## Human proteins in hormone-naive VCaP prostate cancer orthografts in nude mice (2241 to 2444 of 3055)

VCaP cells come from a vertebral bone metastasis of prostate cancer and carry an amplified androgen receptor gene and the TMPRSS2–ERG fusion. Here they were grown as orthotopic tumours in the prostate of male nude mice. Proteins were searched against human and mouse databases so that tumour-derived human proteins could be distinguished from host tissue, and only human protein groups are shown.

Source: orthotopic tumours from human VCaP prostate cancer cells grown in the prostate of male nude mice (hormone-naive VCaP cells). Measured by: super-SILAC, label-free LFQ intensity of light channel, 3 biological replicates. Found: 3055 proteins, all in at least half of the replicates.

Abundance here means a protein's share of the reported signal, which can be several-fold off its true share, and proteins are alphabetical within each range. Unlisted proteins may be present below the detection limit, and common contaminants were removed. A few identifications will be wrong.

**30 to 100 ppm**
symbol	protein id	description
AAR2	Q9Y312	Protein AAR2 homolog
ABRAXAS2	Q15018	BRISC complex subunit Abraxas 2
AKAP8L	Q9ULX6	A-kinase anchor protein 8-like
ANAPC1	Q9H1A4	Anaphase-promoting complex subunit 1
AP1G2	O75843	AP-1 complex subunit gamma-like 2
ARFGAP1	Q8N6T3	ADP-ribosylation factor GTPase-activating protein 1
ARHGEF38	Q9NXL2	Rho guanine nucleotide exchange factor 38
ARMCX3	Q9UH62	Armadillo repeat-containing X-linked protein 3
ARPC1B	O15143	Actin-related protein 2/3 complex subunit 1B
ATF7IP	Q6VMQ6	Activating transcription factor 7-interacting protein 1
ATG16L1	Q676U5	Autophagy-related protein 16-1
ATOX1	O00244	Copper transport protein ATOX1
ATP6V1G1	O75348	V-type proton ATPase subunit G 1
B4GAT1	O43505	Beta-1,4-glucuronyltransferase 1
BAD	Q92934	Bcl2-associated agonist of cell death
BRAP	Q7Z569	BRCA1-associated protein
BTAF1	O14981	TATA-binding protein-associated factor 172
C2orf49	Q9BVC5	Ashwin
CAMLG	P49069	Guided entry of tail-anchored proteins factor CAMLG
CAMSAP3	Q9P1Y5	Calmodulin-regulated spectrin-associated protein 3
CASP6	P55212	Caspase-6
CCDC93	Q567U6	Coiled-coil domain-containing protein 93
CCNB1	P14635	G2/mitotic-specific cyclin-B1
CCNT1	O60563	Cyclin-T1
CDC42BPB	Q9Y5S2	Serine/threonine-protein kinase MRCK beta
CELF1	Q92879	CUGBP Elav-like family member 1
CENPA	P49450	Histone H3-like centromeric protein A
CEP97	Q8IW35	Centrosomal protein of 97 kDa
CERS4	Q9HA82	Ceramide synthase 4
CERT1	Q9Y5P4	Ceramide transfer protein
CHMP4C	Q96CF2	Charged multivesicular body protein 4c
CHMP6	Q96FZ7	Charged multivesicular body protein 6
CHTF18	Q8WVB6	Chromosome transmission fidelity protein 18 homolog
CLDN3	O15551	Claudin-3
CLIP1	P30622	CAP-Gly domain-containing linker protein 1
CNNM3	Q8NE01	Metal transporter CNNM3
COQ3	Q9NZJ6	Ubiquinone biosynthesis O-methyltransferase, mitochondrial
COQ8B	Q96D53	Atypical kinase COQ8B, mitochondrial
COQ9	O75208	Ubiquinone biosynthesis protein COQ9, mitochondrial
CPPED1	Q9BRF8	Serine/threonine-protein phosphatase CPPED1
CSNK2A2	P19784	Casein kinase II subunit alpha'
CTH	P32929	Cystathionine gamma-lyase
CTSB	P07858	Cathepsin B
CTSZ	Q9UBR2	Cathepsin Z
DBN1	Q16643	Drebrin
DCK	P27707	Deoxycytidine kinase
DDX3X	O00571	ATP-dependent RNA helicase DDX3X
DDX51	Q8N8A6	ATP-dependent RNA helicase DDX51
DHX16	O60231	Pre-mRNA-splicing factor ATP-dependent RNA helicase DHX16
DLG1	Q12959	Disks large homolog 1
DOCK7	Q96N67	Dedicator of cytokinesis protein 7
DTX3L	Q8TDB6	E3 ubiquitin-protein ligase DTX3L
ECT2	Q9H8V3	Protein ECT2
EIF4G2	P78344	Eukaryotic translation initiation factor 4 gamma 2
EML2	O95834	Echinoderm microtubule-associated protein-like 2
EXOSC4	Q9NPD3	Exosome complex component RRP41
FADS1	O60427	Acyl-CoA (8-3)-desaturase
FADS2	O95864	Acyl-CoA 6-desaturase
FAM120B	Q96EK7	Constitutive coactivator of peroxisome proliferator-activated receptor gamma
FANCD2	Q9BXW9	Fanconi anemia group D2 protein
FDX1	P10109	Adrenodoxin, mitochondrial
FERMT1	Q9BQL6	Fermitin family homolog 1
FNBP4	Q8N3X1	Formin-binding protein 4
GBA1	P04062	Lysosomal acid glucosylceramidase
GCDH	Q92947	Glutaryl-CoA dehydrogenase, mitochondrial
GIGYF2	Q6Y7W6	GRB10-interacting GYF protein 2
GMFB	P60983	Glia maturation factor beta
GMPS	P49915	GMP synthase [glutamine-hydrolyzing]
GNL2	Q13823	Nucleolar GTP-binding protein 2
GON7	Q9BXV9	EKC/KEOPS complex subunit GON7
GPSM1	Q86YR5	G-protein-signaling modulator 1
GTPBP6	O43824	Putative GTP-binding protein 6
HACD2	Q6Y1H2	Very-long-chain (3R)-3-hydroxyacyl-CoA dehydratase 2
HDHD2	Q9H0R4	Haloacid dehalogenase-like hydrolase domain-containing protein 2
HEATR1	B2RWN5	HEAT repeat-containing protein 1
HECTD3	Q5T447	E3 ubiquitin-protein ligase HECTD3
HTATIP2	Q9BUP3	Protein HTATIP2
IFT27	Q9BW83	Intraflagellar transport protein 27 homolog
IGFBP2	P18065	Insulin-like growth factor-binding protein 2
ILKAP	Q9H0C8	Integrin-linked kinase-associated serine/threonine phosphatase 2C
INTS2	Q9H0H0	Integrator complex subunit 2
INTS7	Q9NVH2	Integrator complex subunit 7
IQSEC1	Q6DN90	IQ motif and SEC7 domain-containing protein 1
IRF3	Q14653	Interferon regulatory factor 3
ITGB5	P18084	Integrin beta-5
KIF11	P52732	Kinesin-like protein KIF11
KIF20A	O95235	Kinesin-like protein KIF20A
KIF22	Q14807	Kinesin-like protein KIF22
KTI12	Q96EK9	Protein KTI12 homolog
LANCL2	Q9NS86	LanC-like protein 2
LCMT1	Q9UIC8	Leucine carboxyl methyltransferase 1
LDLR	P01130	Low-density lipoprotein receptor
LGALS8	O00214	Galectin-8
LMO7	Q8WWI1	LIM domain only protein 7
LZIC	Q8WZA0	Protein LZIC
MAP4K2	Q12851	Mitogen-activated protein kinase kinase kinase kinase 2
MARS2	Q96GW9	Methionine--tRNA ligase, mitochondrial
MED4	Q9NPJ6	Mediator of RNA polymerase II transcription subunit 4
MGME1	Q9BQP7	Mitochondrial genome maintenance exonuclease 1
MINPP1	Q9UNW1	Multiple inositol polyphosphate phosphatase 1
MLPH	Q9BV36	Melanophilin
MPP7	Q5T2T1	MAGUK p55 subfamily member 7
MRPL53	Q96EL3	Large ribosomal subunit protein mL53
MRPS10	P82664	Small ribosomal subunit protein uS10m
MRPS21	P82921	Small ribosomal subunit protein bS21m
MRTFB	Q9ULH7	Myocardin-related transcription factor B
MTCL2	O94964	Microtubule cross-linking factor 2
MTERF3	Q96E29	Transcription termination factor 3, mitochondrial
MTMR12	Q9C0I1	Myotubularin-related protein 12
MVD	P53602	Diphosphomevalonate decarboxylase
NDUFAF5	Q5TEU4	Arginine-hydroxylase NDUFAF5, mitochondrial
NFU1	Q9UMS0	NFU1 iron-sulfur cluster scaffold homolog, mitochondrial
NOP53	Q9NZM5	Ribosome biogenesis protein NOP53
NQO1	P15559	NAD(P)H dehydrogenase [quinone] 1
NSUN4	Q96CB9	5-cytosine rRNA methyltransferase NSUN4
NT5C3A	Q9H0P0	Cytosolic 5'-nucleotidase 3A
ORC5	O43913	Origin recognition complex subunit 5
PAWR	Q96IZ0	PRKC apoptosis WT1 regulator protein
PBDC1	Q9BVG4	Protein PBDC1
PBXIP1	Q96AQ6	Pre-B-cell leukemia transcription factor-interacting protein 1
PCK2	Q16822	Phosphoenolpyruvate carboxykinase [GTP], mitochondrial
PCNP	Q8WW12	PEST proteolytic signal-containing nuclear protein
PECR	Q9BY49	Peroxisomal trans-2-enoyl-CoA reductase
PEX1	O43933	Peroxisomal ATPase PEX1
PEX14	O75381	Peroxisomal membrane protein PEX14
PHKB	Q93100	Phosphorylase b kinase regulatory subunit beta
PIGO	Q8TEQ8	GPI ethanolamine phosphate transferase 3, catalytic subunit
PIP4K2C	Q8TBX8	Phosphatidylinositol 5-phosphate 4-kinase type-2 gamma
PIR	O00625	Pirin
PKP2	Q99959	Plakophilin-2
PLCB4	Q15147	1-phosphatidylinositol 4,5-bisphosphate phosphodiesterase beta-4
PLPP6	Q8IY26	Polyisoprenoid diphosphate/phosphate phosphohydrolase PLPP6
POLA1	P09884	DNA polymerase alpha catalytic subunit
PPP4R2	Q9NY27	Serine/threonine-protein phosphatase 4 regulatory subunit 2
PRCC	Q92733	Proline-rich protein PRCC
PRNP	Q6FGR8	Major prion protein
PRXL2B	Q8TBF2	Prostamide/prostaglandin F synthase
PTER	Q96BW5	N-acetyltaurine hydrolase
PTGR3	Q8N4Q0	Prostaglandin reductase 3
PTK7	Q13308	Inactive tyrosine-protein kinase 7
RAB2B	Q8WUD1	Ras-related protein Rab-2B
RABGGTB	P53611	Geranylgeranyl transferase type-2 subunit beta
RAD9A	Q99638	Cell cycle checkpoint control protein RAD9A
RANBP10	Q6VN20	Ran-binding protein 10
RB1	P06400	Retinoblastoma-associated protein
RIDA	P52758	2-iminobutanoate/2-iminopropanoate deaminase
RLIG1	Q8N999	RNA ligase 1
RNASEH2A	O75792	Ribonuclease H2 subunit A
RNF114	Q9Y508	E3 ubiquitin-protein ligase RNF114
RNF214	Q8ND24	RING finger protein 214
RRM2B	Q7LG56	Ribonucleoside-diphosphate reductase subunit M2 B
SETD7	Q8WTS6	Histone-lysine N-methyltransferase SETD7
SIGIRR	Q6IA17	Single Ig IL-1-related receptor
SLAIN2	Q9P270	SLAIN motif-containing protein 2
SLC25A19	Q9HC21	Mitochondrial thiamine pyrophosphate carrier
SMYD3	Q9H7B4	Histone-lysine N-methyltransferase SMYD3
SNAP23	O00161	Synaptosomal-associated protein 23
SNRPA1	P09661	U2 small nuclear ribonucleoprotein A'
SNX4	O95219	Sorting nexin-4
SRSF11	Q05519	Serine/arginine-rich splicing factor 11
STAM	Q92783	Signal transducing adapter molecule 1
STC2	O76061	Stanniocalcin-2
STEAP1	Q9UHE8	STEAP1 protein
STK3	Q13188	Serine/threonine-protein kinase 3
STX4	Q12846	Syntaxin-4
STX6	O43752	Syntaxin-6
SURF6	O75683	Surfeit locus protein 6
SUZ12	Q15022	Polycomb protein SUZ12
TARS3	A2RTX5	Threonine--tRNA ligase 2, cytoplasmic
TFB1M	Q8WVM0	Dimethyladenosine transferase 1, mitochondrial
THG1L	Q9NWX6	Probable tRNA(His) guanylyltransferase
TIMM29	Q9BSF4	Mitochondrial import inner membrane translocase subunit Tim29
TMF1	P82094	TATA element modulatory factor
TOM1	O60784	Target of Myb1 membrane trafficking protein
TPD52	P55327	Tumor protein D52
TPD52L2	O43399	Tumor protein D54
TRIM26	Q12899	Tripartite motif-containing protein 26
TRIM36	Q9NQ86	E3 ubiquitin-protein ligase TRIM36
TSC22D4	Q9Y3Q8	TSC22 domain family protein 4
TSSC4	Q9Y5U2	U5 small nuclear ribonucleoprotein TSSC4
TUBG1/TUBG2	P23258	Tubulin gamma-1 chain
UBE2S	Q16763	Ubiquitin-conjugating enzyme E2 S
UBLCP1	Q8WVY7	Ubiquitin-like domain-containing CTD phosphatase 1
UIMC1	Q96RL1	BRCA1-A complex subunit RAP80
UQCC3	Q6UW78	Ubiquinol-cytochrome-c reductase complex assembly factor 3
UQCRB	P14927	Cytochrome b-c1 complex subunit 7
USP4	Q13107	Ubiquitin carboxyl-terminal hydrolase 4
USP54	Q70EL1	Ubiquitin carboxyl-terminal hydrolase 54
VAC14	Q08AM6	Protein VAC14 homolog
VARS2	Q5ST30	Valine--tRNA ligase, mitochondrial
VEZT	Q9HBM0	Vezatin
VPS11	Q9H270	Vacuolar protein sorting-associated protein 11 homolog
VRK3	Q8IV63	Serine/threonine-protein kinase VRK3
WAC	Q9BTA9	WW domain-containing adapter protein with coiled-coil
WASHC4	Q2M389	WASH complex subunit 4
WDFY1	Q8IWB7	WD repeat and FYVE domain-containing protein 1
WDR37	Q9Y2I8	WD repeat-containing protein 37
WDR55	Q9H6Y2	WD repeat-containing protein 55
WRNIP1	Q96S55	ATPase WRNIP1
ZBTB7B	O15156	Zinc finger and BTB domain-containing protein 7B
ZC3H11A	O75152	Zinc finger CCCH domain-containing protein 11A
ZC3HC1	Q86WB0	Zinc finger C3HC-type protein 1
ZFAND1	Q8TCF1	AN1-type zinc finger protein 1
ZNF428	Q96B54	Zinc finger protein 428